hisH Imidazole glycerol phosphate synthase subunit HisH, Bacteroides thetaiotaomicron

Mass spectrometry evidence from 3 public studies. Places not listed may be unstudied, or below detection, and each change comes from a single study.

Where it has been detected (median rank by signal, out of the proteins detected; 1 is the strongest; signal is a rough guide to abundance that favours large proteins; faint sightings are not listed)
cultured cells (Bacteroides thetaiotaomicron with Agathobacter rectalis)	no. 890 of 2000 (1 study)
cultured cells	no. 1000 of 2000 (3 studies, 940 to 1500)

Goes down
rokA deletion in ppGpp0 background vs ppGpp0 alone, in whole cells of Bacteroides thetaiotaomicron VPI-5482: 1.6× (n=6)